== Negative regulator of ubiquitin like proteins 1 (NUB1) in Equus caballus ==

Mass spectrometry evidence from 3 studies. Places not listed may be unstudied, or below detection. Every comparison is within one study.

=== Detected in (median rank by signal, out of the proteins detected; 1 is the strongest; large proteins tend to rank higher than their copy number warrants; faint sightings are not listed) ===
* superficial digital flexor tendon [no. 55 of 4600 (1 study)]
* deep digital flexor tendon [no. 57 of 3900 (1 study)]
* common digital extensor tendon [no. 60 of 3800 (1 study)]
* articular cartilage [no. 1800 of 3000 (1 study)]
* left atrium [no. 3000 of 4500 (1 study)]
* right ventricle [no. 3100 of 4600 (1 study)]
* right atrium [no. 3200 of 4800 (1 study)]